## YqcI/YcgG family protein (PP_2389) in Pseudomonas putida [Q88KA1]

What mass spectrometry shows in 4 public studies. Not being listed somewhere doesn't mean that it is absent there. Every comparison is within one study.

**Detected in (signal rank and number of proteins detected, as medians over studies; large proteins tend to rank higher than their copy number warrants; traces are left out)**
  cultured cells  #1500 of 2400 (2 studies, 1400 to 1500)

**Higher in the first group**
  engineered Pseudomonas putida KT2440 strain grown in M9 minimal medium; p-coumarate added to D-alanine and L-malate vs D-alanine and L-malate alone: quantified only in pCA + ala + mal (n=3)
  Pseudomonas putida KT2440 cells; 50 uM PQQ vs DMSO, start-phase culture: 1.8× (n=4)

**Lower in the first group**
  Pseudomonas putida KT2440 engineered strain 2595; 24 h vs 8 h in deepwell plates: quantified only in deepwell 8 h (n=3)
  Pseudomonas putida KT2440 engineered strain 2595; 48 h vs 8 h in deepwell plates: quantified only in deepwell 8 h (n=3)
  Pseudomonas putida KT2440 engineered strain 2595; 24 h vs 8 h in tubes: quantified only in tube 8 h (n=3)
  Pseudomonas putida KT2440 engineered strain 2595; 48 h vs 8 h in tubes: quantified only in tube 8 h (n=3)